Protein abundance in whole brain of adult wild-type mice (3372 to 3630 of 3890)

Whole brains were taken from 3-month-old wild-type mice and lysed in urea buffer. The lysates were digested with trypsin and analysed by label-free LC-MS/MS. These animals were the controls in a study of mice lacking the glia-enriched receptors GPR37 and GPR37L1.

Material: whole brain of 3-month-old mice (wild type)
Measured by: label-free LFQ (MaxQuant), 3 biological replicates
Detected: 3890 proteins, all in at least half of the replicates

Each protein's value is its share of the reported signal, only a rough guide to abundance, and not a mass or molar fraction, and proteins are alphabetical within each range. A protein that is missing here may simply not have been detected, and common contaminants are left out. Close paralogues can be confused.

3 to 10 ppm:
Protein 2410002F23Rik (2410002F23Rik); Protein Njmu-R1 (5730455P16Rik); Acetoacetyl-CoA synthetase (Aacs); Mth938 domain-containing protein (Aamdc); ATP-binding cassette sub-family F member 3 (Abcf3); Phospholipase ABHD3 (Abhd3); (Lyso)-N-acylphosphatidylethanolamine lipase (Abhd4); Tyrosine-protein kinase ABL2 (Abl2); BRISC complex subunit Abraxas 2 (Abraxas2); Golgi resident protein GCP60 (Acbd3); Acyl-CoA-binding domain-containing protein 5 (Acbd5); Actin-like protein 6A (Actl6a); Adenylate cyclase type 1 (Adcy1); AFG1-like ATPase (Afg1l); AKT-interacting protein (Aktip); N-acetylglucosamine-6-phosphate deacetylase (Amdhd2); Amyloid-beta A4 precursor protein-binding family A member 2 (Apba2); MICOS complex subunit Mic27 (Apool); Rho guanine nucleotide exchange factor 33 (Arhgef33); Astrotactin-2 (Astn2); Autophagy-related protein 2 homolog B (Atg2b); Endoplasmic reticulum transmembrane helix translocase (Atp13a1); Transcriptional regulator ATRX (Atrx); Ataxin-2 (Atxn2); Apoptosis regulator BAX (Bax).
Breast cancer anti-estrogen resistance protein 1 (Bcar1); Biogenesis of lysosome-related organelles complex 1 subunit 2 (Bloc1s2); BMP/retinoic acid-inducible neural-specific protein 2 (Brinp2); Calcium/calmodulin-dependent protein kinase II inhibitor 2 (Camk2n2); Guided entry of tail-anchored proteins factor CAMLG (Camlg); Chromobox protein homolog 1 (Cbx1); Cytidine deaminase (Cda); Cdc42 effector protein 1 (Cdc42ep1); Cadherin-11 (Cdh11); CDGSH iron-sulfur domain-containing protein 2 (Cisd2); Claudin-10 (Cldn10); Putative lipid scramblase CLPTM1 (Clptm1); Calsyntenin-3 (Clstn3); C-Maf-inducing protein (Cmip); Cap-specific mRNA (nucleoside-2'-O-)-methyltransferase 1 (Cmtr1); Metal transporter CNNM2 (Cnnm2); CCR4-NOT transcription complex subunit 10 (Cnot10); Cytochrome c oxidase assembly factor 6 homolog (Coa6); Collagen alpha-1(I) chain (Col1a1); COMM domain-containing protein 10 (Commd10); COMM domain-containing protein 8 (Commd8); Coronin-6 (Coro6); Cytochrome c oxidase assembly protein COX20, mitochondrial (Cox20); Ceruloplasmin (Cp); Copine-9 (Cpne9).
Carboxypeptidase Q (Cpq); Beta-catenin-interacting protein 1 (Ctnnbip1); Lysosomal protective protein (Ctsa); Sterol 26-hydroxylase, mitochondrial (Cyp27a1); Cytochrome P450 CYP2J9 (Cyp2j9); Dephospho-CoA kinase domain-containing protein (Dcakd); L-xylulose reductase (Dcxr); Phospholipase DDHD1 (Ddhd1); Probable ATP-dependent RNA helicase DDX46 (Ddx46); Diablo IAP-binding mitochondrial protein (Diablo); DnaJ homolog subfamily C member 10 (Dnajc10); DnaJ homolog subfamily C member 16 (Dnajc16); DnaJ homolog subfamily C member 7 (Dnajc7); Delta and Notch-like epidermal growth factor-related receptor (Dner); Probable E3 ubiquitin-protein ligase DTX3 (Dtx3); Evolutionarily conserved signaling intermediate in Toll pathway, mitochondrial (Ecsit); Endothelial differentiation-related factor 1 (Edf1); Eukaryotic translation initiation factor 2A (Eif2a); ELAV-like protein 4 (Elavl4); Endoplasmic reticulum membrane protein complex subunit 7 (Emc7); Echinoderm microtubule-associated protein-like 4 (Eml4); Ectonucleoside triphosphate diphosphohydrolase 2 (Entpd2); Epidermal growth factor receptor kinase substrate 8 (Eps8); Endoplasmic reticulum lectin 1 (Erlec1); Protein EVI2A (Evi2a).
Exocyst complex component 6 (Exoc6); Acyl-CoA 6-desaturase (Fads2); Fas apoptotic inhibitory molecule 1 (Faim); Protein FAM234B (Fam234b); FERRY endosomal RAB5 effector complex subunit 3 (Ferry3); FHF complex subunit HOOK interacting protein 2A (Fhip2a); Protein flightless-1 homolog (Flii); Formin-like protein 1 (Fmnl1); FERM domain-containing protein 8 (Frmd8); Protein Fryl (Fryl); Gamma-aminobutyric acid receptor subunit alpha-3 (Gabra3); Gamma-aminobutyric acid receptor subunit beta-1 (Gabrb1); Lysosomal acid glucosylceramidase (Gba1); Golgi-specific brefeldin A-resistance guanine nucleotide exchange factor 1 (Gbf1); FAD-linked sulfhydryl oxidase ALR (Gfer); ARF GTPase-activating protein GIT2 (Git2); Glucocorticoid-induced transcript 1 protein (Glcci1); Golgi-associated plant pathogenesis-related protein 1 (Glipr2); Glycine receptor subunit alpha-1 (Glra1); GMP reductase 2 (Gmpr2); Dihydroxyacetone phosphate acyltransferase (Gnpat); Alanine aminotransferase 1 (Gpt); Guanylate cyclase soluble subunit alpha-1 (Gucy1a1); Very-long-chain (3R)-3-hydroxyacyl-CoA dehydratase 2 (Hacd2); High mobility group nucleosome-binding domain-containing protein 5 (Hmgn5).
17S U2 SnRNP complex component HTATSF1 (Htatsf1); Serine protease HTRA1 (Htra1); Isoamyl acetate-hydrolyzing esterase 1 homolog (Iah1); Ig alpha chain C region (Igha); Interleukin-1 receptor accessory protein (Il1rap); Integrator complex subunit 3 (Ints3); Inositol 1,4,5-trisphosphate-gated calcium channel ITPR2 (Itpr2); Kazrin (Kazn); Potassium voltage-gated channel subfamily A member 4 (Kcna4); Voltage-gated potassium channel KCNC1 (Kcnc1); KIF-binding protein (Kifbp); Mast/stem cell growth factor receptor Kit (Kit); Kinesin light chain 4 (Klc4); Kynurenine--oxoglutarate transaminase 1 (Kyat1); LIM and calponin homology domains-containing protein 1 (Limch1); VIP36-like protein (Lman2l); Lipoma-preferred partner homolog (Lpp); Leucine-rich repeat flightless-interacting protein 1 (Lrrfip1); Leucine-rich repeat flightless-interacting protein 2 (Lrrfip2); Leucine-rich repeat transmembrane neuronal protein 3 (Lrrtm3); Protein LSM14 homolog A (Lsm14a); Protein LSM14 homolog B (Lsm14b); Melanoma-associated antigen D1 (Maged1); Mitogen-activated protein kinase 9 (Mapk9); MARCKS-related protein (Marcksl1).
Microtubule-associated serine/threonine-protein kinase 1 (Mast1); Microtubule-associated serine/threonine-protein kinase 3 (Mast3); Guanine nucleotide exchange factor DBS (Mcf2l); MAM domain-containing glycosylphosphatidylinositol anchor protein 2 (Mdga2); Mitoguardin 1 (Miga1); Ubiquitin carboxyl-terminal hydrolase MINDY-2 (Mindy2); Mannose-P-dolichol utilization defect 1 protein (Mpdu1); Mitochondrial inner membrane protein Mpv17 (Mpv17); Large ribosomal subunit protein uL1m (Mrpl1); Large ribosomal subunit protein uL14m (Mrpl14); Large ribosomal subunit protein mL44 (Mrpl44); Small ribosomal subunit protein uS15m (Mrps15); Small ribosomal subunit protein mS25 (Mrps25); Small ribosomal subunit protein bS1m (Mrps28); Exosome RNA helicase MTR4 (Mtrex); N-alpha-acetyltransferase 50 (Naa50); N-acylneuraminate-9-phosphatase (Nanp); Nuclear receptor coactivator 1 (Ncoa1); Nuclear receptor coactivator 7 (Ncoa7); Arginine-hydroxylase NDUFAF5, mitochondrial (Ndufaf5); Neudesin (Nenf); Peptide-N(4)-(N-acetyl-beta-glucosaminyl)asparagine amidase (Ngly1); Protein Niban 2 (Niban2); 7-methylguanosine phosphate-specific 5'-nucleotidase (Nt5c3b); 5'-nucleotidase (Nt5e).
Netrin-G1 (Ntng1); Protein numb homolog (Numb); Nuclear pore complex protein Nup160 (Nup160); Nuclear pore complex protein Nup214 (Nup214); Oxysterol-binding protein-related protein 10 (Osbpl10); Oxidoreductase NAD-binding domain-containing protein 1 (Oxnad1); Phosphofurin acidic cluster sorting protein 2 (Pacs2); Protein PALS1 (Pals1); InaD-like protein (Patj); Protein Pcdh7 (Pcdh7); Protein Pcdh9 (Pcdh9); Protein Pcdhga11 (Pcdhga11); Neuroendocrine convertase 2 (Pcsk2); High affinity cAMP-specific and IBMX-insensitive 3',5'-cyclic phosphodiesterase 8B (Pde8b); Sister chromatid cohesion protein PDS5 homolog B (Pds5b); Serine/threonine-protein phosphatase PGAM5, mitochondrial (Pgam5); GPI-anchor transamidase (Pigk); GPI-anchor transamidase component PIGT (Pigt); Platelet-activating factor acetylhydrolase (Pla2g7); Phospholipase A and acyltransferase 3 (Plaat3); 1-phosphatidylinositol 4,5-bisphosphate phosphodiesterase eta-2 (Plch2); Protein Plekha5 (Plekha5); Pleckstrin homology domain-containing family B member 1 (Plekhb1); Patatin-like phospholipase domain-containing protein 6 (Pnpla6); Polymerase delta-interacting protein 2 (Poldip2).
DNA-directed RNA polymerases I, II, and III subunit RPABC3 (Polr2h); Peptidyl-prolyl cis-trans isomerase F, mitochondrial (Ppif); Protoporphyrinogen oxidase (Ppox); Serine/threonine-protein phosphatase 4 catalytic subunit (Ppp4c); Proteoglycan 4 (Prg4); 5'-AMP-activated protein kinase subunit gamma-2 (Prkag2); U4/U6 small nuclear ribonucleoprotein Prp31 (Prpf31); Proteasome assembly chaperone 1 (Psmg1); Polypyrimidine tract-binding protein 3 (Ptbp3); 6-pyruvoyl tetrahydrobiopterin synthase (Pts); Ras-related protein Rab-9A (Rab9a); Ran-binding protein 9 (Ranbp9); RNA-binding protein 15 (Rbm15); Calcipressin-1 (Rcan1); Regulator of G-protein signaling 8 (Rgs8); RAD50-interacting protein 1 (Rint1); E3 ubiquitin-protein ligase RNF123 (Rnf123); Ribosomal protein S6 kinase delta-1 (Rps6kc1); Ribosomal RNA processing protein 1 homolog A (Rrp1); RUN domain-containing protein 3B (Rundc3b); Signal peptidase complex catalytic subunit SEC11C (Sec11c); Protein transport protein Sec23B (Sec23b); Protein sel-1 homolog 1 (Sel1l); Protein Serpinb9 (Serpinb9); Antithrombin-III (Serpinc1).
Neuroserpin (Serpini1); Splicing factor 3B subunit 5 (Sf3b5); SH2B adapter protein 1 (Sh2b1); SHC-transforming protein 3 (Shc3); Protein shisa-9 (Shisa9); Solute carrier family 12 member 9 (Slc12a9); Mitochondrial adenyl nucleotide antiporter SLC25A24 (Slc25a24); Anion exchange protein 3 (Slc4a3); Sarcolemmal membrane-associated protein (Slmap); Structural maintenance of chromosomes protein 3 (Smc3); Synaptosomal-associated protein 23 (Snap23); Protein SON (Son); VPS10 domain-containing receptor SorCS2 (Sorcs2); Sperm-associated antigen 7 (Spag7); Mitochondrial inner membrane m-AAA protease component paraplegin (Spg7); Protein spire homolog 1 (Spire1); Testican-1 (Spock1); Sprouty-related, EVH1 domain-containing protein 1 (Spred1); SLIT-ROBO Rho GTPase-activating protein 1 (Srgap1); Signal recognition particle receptor subunit alpha (Srpra); STAM-binding protein (Stambp); Syntaxin-8 (Stx8); Syntaxin-binding protein 4 (Stxbp4); SURP and G-patch domain-containing protein 2 (Sugp2); Transcription elongation factor SPT5 (Supt5h).
Sushi domain-containing protein 2 (Susd2); Threonine--tRNA ligase, mitochondrial (Tars2); FAST kinase domain-containing protein 4 (Tbrg4); Teneurin-4 (Tenm4); Calcineurin B homologous protein 3 (Tesc); Trimeric intracellular cation channel type A (Tmem38a); Tumor necrosis factor alpha-induced protein 8 (Tnfaip8); Torsin-1A (Tor1a); Trafficking protein particle complex subunit 14 (Trappc14); Trafficking protein particle complex subunit 2-like protein (Trappc2l); Tripartite motif-containing protein 46 (Trim46); Tuberin (Tsc2); Thiosulfate sulfurtransferase/rhodanese-like domain-containing protein 3 (Tstd3); Tetratricopeptide repeat protein 39C (Ttc39c); Thioredoxin domain-containing protein 9 (Txndc9); Ubiquitin-associated domain-containing protein 1 (Ubac1); NEDD8-conjugating enzyme UBE2F (Ube2f); Ubiquitin-conjugating enzyme E2 Q1 (Ube2q1); Ubiquitin-protein ligase E3C (Ube3c); Ubiquitin conjugation factor E4 A (Ube4a); E3 ubiquitin-protein ligase UBR3 (Ubr3); Vesicle-associated membrane protein 7 (Vamp7); Spermatogenesis-defective protein 39 homolog (Vipas39); Vacuolar protein sorting-associated protein 26C (Vps26c); Vacuolar protein sorting-associated protein 37B (Vps37b).
Vacuolar protein sorting-associated protein 41 homolog (Vps41); WASH complex subunit 1 (Washc1); WASH complex subunit 2 (Washc2); WW domain-binding protein 11 (Wbp11); Serine/threonine-protein kinase WNK1 (Wnk1); Exportin-T (Xpot); Protein Zc3h7b (Zc3h7b); DBIRD complex subunit ZNF326 (Znf326); Centromere/kinetochore protein zw10 homolog (Zw10).